Protein content of the stromal vascular fraction of human white adipose tissue (1 to 352 of 5646)

The stromal vascular fraction is what remains after adipose tissue is digested with collagenase and the buoyant adipocytes are removed. It is a mixture of preadipocytes, fibroblasts, endothelial cells, immune cells and blood cells.

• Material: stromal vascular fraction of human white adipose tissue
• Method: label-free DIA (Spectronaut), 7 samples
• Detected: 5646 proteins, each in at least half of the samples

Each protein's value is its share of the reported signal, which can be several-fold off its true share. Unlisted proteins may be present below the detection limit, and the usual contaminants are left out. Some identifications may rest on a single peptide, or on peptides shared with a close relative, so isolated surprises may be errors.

H4C1 [P62805]: 8.1%; HBA1 [P69905]: 6.2%; ACTB/ACTG1 [P60709]: 2.6%; H2BC12/H2BC12L/H2BC5/… [O60814]: 2.3%; ANXA2 [P07355]: 1.8%; HBB [P68871]: 1.7%; H1-4 [P10412]: 1.5%; AOC3 [Q16853]: 1.1%; S100A10 [P60903]: 1%; LMNA [P02545]: 0.95%; ATP5F1A [P25705]: 0.8%; TPM4 [P67936]: 0.77%; RPS27A [P62979]: 0.65%; ALB [P02768]: 0.64%; TUBB [P07437]: 0.61%; HBD [P02042]: 0.61%; FABP4 [P15090]: 0.6%; ATP5F1B [P06576]: 0.59%; CAV1 [Q03135]: 0.57%.
CD36 [P16671]: 0.57%; CA1 [P00915]: 0.51%; COL6A3 [P12111]: 0.5%; GAPDH [P04406]: 0.48%; VIM [P08670]: 0.47%; TUBA1A [Q71U36]: 0.45%; HSP90B1 [P14625]: 0.42%; S100A9 [P06702]: 0.37%; ANXA6 [P08133]: 0.37%; COL6A1 [P12109]: 0.35%; MAOB [P27338]: 0.35%; UGP2 [C9JQU9]: 0.34%; PRDX6 [P30041]: 0.34%; LYZ [P61626]: 0.33%; MYH9 [P35579]: 0.33%; CYB5R3 [P00387]: 0.32%; ANXA1 [P04083]: 0.31%; EPHX1 [P07099]: 0.31%; RDX [P35241]: 0.3%.
TPM3 [P06753]: 0.29%; COL6A2 [P12110]: 0.29%; SPTAN1 [A0A0D9SGF6]: 0.29%; HNRNPA2B1 [P22626]: 0.27%; ANXA5 [P08758]: 0.26%; ACTN1 [P12814]: 0.26%; YWHAZ [P63104]: 0.25%; TPSB2 [A0A087WUI4]: 0.25%; MIF [P14174]: 0.25%; MYL12A [P19105]: 0.24%; FBN1 [P35555]: 0.24%; ELANE [P08246]: 0.23%; HSP90AA1 [P07900]: 0.23%; CLTC [Q00610]: 0.23%; TPM1 [P09493]: 0.22%; MGST1 [P10620]: 0.21%; CFL1 [P23528]: 0.21%; FLNA [P21333]: 0.21%; VCL [P18206]: 0.2%.
CA2 [P00918]: 0.2%; RAP1B [P61224]: 0.2%; PPIB [P23284]: 0.2%; HSPB1 [P04792]: 0.2%; S100A4 [P26447]: 0.2%; CAVIN1 [Q6NZI2]: 0.19%; MDH2 [P40926]: 0.19%; EEF1A1 [P68104]: 0.19%; SLC25A4 [P12235]: 0.19%; RET [P07949]: 0.19%; GNB2 [P62879]: 0.18%; CAMP [P49913]: 0.18%; SLC2A1 [P11166]: 0.18%; PRDX1 [Q06830]: 0.18%; CALR [P27797]: 0.18%; HSPA1A/HSPA1B [P0DMV8]: 0.18%; TPI1 [P60174]: 0.18%; CPT2 [P23786]: 0.18%; TLN1 [Q9Y490]: 0.18%.
taurus) similar to alpha-2-macroglobulin isoform 1 (ENSEMBL:ENSBTAP00000024146): 0.17%; PRTN3 [P24158]: 0.17%; RPS9 [P46781]: 0.17%; PPIA [P62937]: 0.17%; RAB1B [Q9H0U4]: 0.17%; taurus) 54 kDa protein (ENSEMBL:ENSBTAP00000018229): 0.17%; taurus) similar to endopin 2B (REFSEQ:XP_001252647): 0.16%; HSPA8 [P11142]: 0.16%; NDUFC2 [O95298]: 0.16%; P4HB [P07237]: 0.16%; RHAG [Q02094]: 0.16%; HNRNPK [P61978]: 0.15%; RTN4 [Q9NQC3]: 0.15%; ACTA2 [P62736]: 0.15%; MSN [P26038]: 0.15%; APMAP [Q9HDC9]: 0.15%; SPTBN1 [Q01082]: 0.15%; EHD2 [Q9NZN4]: 0.15%; HMGN3 [A0A087WZE9]: 0.15%.
ASAH1 [Q13510]: 0.15%; GNAI1 [P63096]: 0.15%; PDIA3 [P30101]: 0.15%; MYO1C [O00159]: 0.14%; ACTR3B [Q9P1U1]: 0.14%, seen in 6 of 7; ENO1 [P06733]: 0.14%; CLEC3B [P05452]: 0.14%; LDHA [P00338]: 0.14%; PRXL2A [Q9BRX8]: 0.14%; ALDH2 [P05091]: 0.14%; SERPINF2 [P08697]: 0.14%, seen in 6 of 7; IQGAP1 [P46940]: 0.13%; HBA2 [G3V1N2]: 0.13%, seen in 6 of 7; CAPZA2 [P47755]: 0.13%; ALDOA [P04075]: 0.13%; TMEM43 [Q9BTV4]: 0.13%; ANXA3 [P12429]: 0.13%; WDR1 [O75083]: 0.12%; YWHAE [P62258]: 0.12%.
KRT8 [P05787]: 0.12%; CALM1/CALM2/CALM3 [P0DP23]: 0.12%; SYNGAP1 [Q96PV0]: 0.12%; PFN1 [P07737]: 0.12%; RAB11B [Q15907]: 0.12%; S100P [P25815]: 0.11%; AACS [Q86V21]: 0.11%, seen in 6 of 7; SOD1 [P00441]: 0.11%; RAB5C [P51148]: 0.11%; HSPE1 [P61604]: 0.11%; CAT [P04040]: 0.11%; EEF2 [P13639]: 0.11%; RAN [P62826]: 0.11%; PDIA6 [Q15084]: 0.11%; PLEC [Q15149]: 0.11%; LCP1 [P13796]: 0.11%; AHNAK [Q09666]: 0.11%; ITGB1 [P05556]: 0.1%; PRDX3 [P30048]: 0.1%.
PGK1 [P00558]: 0.1%; PGD [P52209]: 0.1%; CACNG6 [Q9BXT2]: 0.1%; RAB7A [P51149]: 0.099%; LTF [P02788]: 0.099%; H2AC4/H2AC7/H2AC25 [P04908]: 0.099%; ARF4 [P18085]: 0.099%; CD151 [P48509]: 0.097%; DPYSL2 [A0A1C7CYX9]: 0.095%; HLA-B [P01889]: 0.094%; HADHA [P40939]: 0.094%; GSN [P06396]: 0.093%; DLST [P36957]: 0.092%; A2M [P01023]: 0.092%; RPS25 [P62851]: 0.091%; HSPA9 [P38646]: 0.089%; RHOA [P61586]: 0.089%; BANF1 [O75531]: 0.089%; RAB17 [Q9H0T7]: 0.089%.
TAGLN2 [P37802]: 0.088%; GDI2 [P50395]: 0.087%; ALOX5AP [P20292]: 0.087%; DDX39B [Q13838]: 0.085%; SYPL1 [Q16563]: 0.085%; S100A8 [P05109]: 0.085%; taurus) 47 kDa protein (ENSEMBL:ENSBTAP00000024462): 0.084%; RELA [Q2TAM5]: 0.084%; ACADVL [P49748]: 0.083%; CA4 [P22748]: 0.083%; SOD2 [P04179]: 0.083%; HIF1AN [Q9NWT6]: 0.083%; RPL6 [Q02878]: 0.081%; HP1BP3 [Q5SSJ5]: 0.081%; PHB1 [P35232]: 0.08%; VTN [P04004]: 0.08%; ARPC3 [O15145]: 0.08%; PLCL2 [Q9UPR0]: 0.079%; MAOA [P21397]: 0.079%.
BLVRB [P30043]: 0.079%; RPLP0 [P05388]: 0.079%; CANX [P27824]: 0.078%; RPL14 [P50914]: 0.078%; CAVIN3 [Q969G5]: 0.078%; HLA-DRA [P01903]: 0.078%; TMSB4X [P62328]: 0.078%; RNH1 [P13489]: 0.077%; RPL12 [P30050]: 0.077%; CDH13 [P55290]: 0.076%; MACROH2A1 [O75367]: 0.076%; PHB2 [Q99623]: 0.076%; ADH1B [P00325]: 0.076%; STOM [P27105]: 0.075%; ACAT1 [P24752]: 0.075%; FLNB [O75369]: 0.074%; LGALS1 [P09382]: 0.074%; HADH [Q16836]: 0.073%; SEPTIN7 [Q16181]: 0.073%.
GANAB [Q14697]: 0.072%; HNRNPC [B4DY08]: 0.071%; MPO [P05164]: 0.071%; CAPNS1 [P04632]: 0.071%; ACTR3 [P61158]: 0.071%; MNDA [P41218]: 0.071%; ATP5PO [P48047]: 0.071%; HMGB1 [P09429]: 0.071%; PLS3 [P13797]: 0.071%; FHL1 [Q13642]: 0.071%; DLC1 [Q96QB1]: 0.07%, seen in 6 of 7; EPB41 [P11171]: 0.07%; SLC25A3 [Q00325]: 0.07%; HNRNPD [Q14103]: 0.07%; LMAN2 [Q12907]: 0.069%; HSPA5 [P11021]: 0.069%; LGALS3 [P17931]: 0.069%; DHX57 [Q6P158]: 0.069%; AZU1 [P20160]: 0.069%.
ANXA4 [P09525]: 0.069%; MYL6 [P60660]: 0.069%; RTN3 [O95197]: 0.068%; VDAC1 [P21796]: 0.068%; RPS19 [P39019]: 0.068%; RAB10 [P61026]: 0.068%; CTSD [P07339]: 0.068%; F13A1 [P00488]: 0.067%; ACTN4 [O43707]: 0.066%; ARL6IP5 [O75915]: 0.066%; RPS20 [P60866]: 0.066%; ACO2 [Q99798]: 0.066%; POTEF [A5A3E0]: 0.066%, seen in 6 of 7; ARPC4 [P59998]: 0.066%; LDHB [P07195]: 0.065%; CYBRD1 [Q53TN4]: 0.065%; RPS3 [P23396]: 0.065%; SLC4A1 [P02730]: 0.064%; VCP [P55072]: 0.064%.
S100A12 [P80511]: 0.063%; RPN1 [P04843]: 0.063%; HBE1 [P02100]: 0.063%, seen in 6 of 7; ACAA2 [P42765]: 0.063%; CMA1 [P23946]: 0.062%; SSR1 [P43307]: 0.061%; CAPN1 [P07384]: 0.061%; ASB6 [Q9NWX5]: 0.061%; ATP5PD [O75947]: 0.061%; SELENBP1 [Q13228]: 0.061%; TYMP [P19971]: 0.061%; GLUD1 [P00367]: 0.061%; ARHGDIA [P52565]: 0.06%; RAB11FIP1 [Q6WKZ4]: 0.06%; COX7A2 [P14406]: 0.06%; taurus) similar to C4b-binding protein alpha chain (ENSEMBL:ENSBTAP00000034412): 0.06%; TUFM [P49411]: 0.059%; TXNDC5 [Q8NBS9]: 0.059%; RPL13 [P26373]: 0.059%.
ASPH [Q12797]: 0.059%; XRCC5 [P13010]: 0.059%; GNAI2 [P04899]: 0.059%; RPL27A [P46776]: 0.059%; TALDO1 [P37837]: 0.059%; PCBP1 [Q15365]: 0.058%; HBG1 [P69891]: 0.058%; CD44 [P16070]: 0.058%; HSPD1 [P10809]: 0.057%; THY1 [P04216]: 0.057%; HSP90AB1 [P08238]: 0.056%; XRCC6 [P12956]: 0.056%; H1-5 [P16401]: 0.056%; AP2A2 [O94973]: 0.056%; IDH2 [P48735]: 0.056%; PF4 [P02776]: 0.056%; CS [O75390]: 0.055%; LMNB2 [Q03252]: 0.055%; STIP1 [P31948]: 0.055%.
taurus) similar to Complement C4-A precursor (ENSEMBL:ENSBTAP00000007350): 0.055%; CTSG [P08311]: 0.055%; EPB41L2 [O43491]: 0.054%; ETFB [P38117]: 0.054%; PRKCSH [P14314]: 0.054%; RBP7 [Q96R05]: 0.054%; KCTD12 [Q96CX2]: 0.054%; SLC25A5 [P05141]: 0.054%; RPL10A [P62906]: 0.054%; RPL22 [P35268]: 0.054%; VDAC2 [P45880]: 0.053%; ENPEP [Q07075]: 0.053%; ANXA7 [P20073]: 0.053%; RPL18 [Q07020]: 0.052%; COX7C [P15954]: 0.052%; CAVIN2 [O95810]: 0.052%; SRSF3 [P84103]: 0.052%; PCYOX1 [Q9UHG3]: 0.052%; EEF1G [P26641]: 0.052%.
TKT [P29401]: 0.051%; ITIH2 [P19823]: 0.051%; CALU [O43852]: 0.051%; CLIC1 [O00299]: 0.051%; TSPO [P30536]: 0.051%; DYNC1H1 [Q14204]: 0.051%; RNASE3 [P12724]: 0.051%; SLC25A1 [P53007]: 0.051%; FSCN1 [Q16658]: 0.051%; CAPN2 [P17655]: 0.05%; PRDX5 [P30044]: 0.05%; FGB [P02675]: 0.05%; CCT8 [P50990]: 0.05%; UBE2N [P61088]: 0.05%; PRELP [P51888]: 0.05%; PGRMC1 [O00264]: 0.05%; DDOST [P39656]: 0.049%; SDHA [P31040]: 0.049%; PKM [P14618]: 0.049%.
S100A13 [Q99584]: 0.049%; ATP5F1C [P36542]: 0.049%; H2AX [P16104]: 0.049%; CD63 [P08962]: 0.048%; AP2M1 [Q96CW1]: 0.048%; CES1 [P23141]: 0.047%; RACK1 [P63244]: 0.047%; FLOT1 [O75955]: 0.047%; ARHGDIB [P52566]: 0.047%; RPS16 [P62249]: 0.047%; SPTBN2 [O15020]: 0.047%; LRP1 [Q07954]: 0.047%; APOD [P05090]: 0.046%; ANP32A [P39687]: 0.046%; TMT1A [Q9H8H3]: 0.046%; CNOT3 [O75175]: 0.046%; YWHAB [P31946]: 0.046%; ANK3 [Q12955]: 0.046%; H1-10 [Q92522]: 0.046%.
CYBA [P13498]: 0.046%; BSG [P35613]: 0.045%; PGAM1 [P18669]: 0.045%; FERMT2 [Q96AC1]: 0.045%; RPS4Y1 [P22090]: 0.045%; ALDH9A1 [P49189]: 0.044%; IDH3A [P50213]: 0.044%; ARPC2 [O15144]: 0.044%; METAP1D [Q6UB28]: 0.044%; HNRNPA1 [P09651]: 0.044%; THBS1 [P07996]: 0.044%; ESRRB [O95718]: 0.044%; GUCY1B1 [Q02153]: 0.044%, seen in 6 of 7; IMMT [C9J406]: 0.043%; SUCLG2 [Q96I99]: 0.043%; TMED9 [Q9BVK6]: 0.043%; PA2G4 [Q9UQ80]: 0.043%; HNRNPU [Q00839]: 0.043%; RPS4X [P62701]: 0.043%.
ALDH6A1 [Q02252]: 0.043%; PLIN4 [A0A0J9YXN7]: 0.043%; ANXA11 [P50995]: 0.042%; LAMP1 [P11279]: 0.042%; ATP2A2 [P16615]: 0.042%; ADD1 [P35611]: 0.042%; EIF4A1 [P60842]: 0.042%; PARVB [Q9HBI1]: 0.042%; MDH1 [P40925]: 0.042%; LAP3 [P28838]: 0.042%.

Histones and hemoglobin lead the list, reflecting a nucleated cell pellet that also carries red blood cells. Immune proteins such as S100A9, lysozyme, neutrophil elastase, mast-cell tryptase (TPSB2) and MIF are prominent. FABP4, CD36 and AOC3 are also expressed by endothelial and vascular cells, and some may come from residual adipocytes.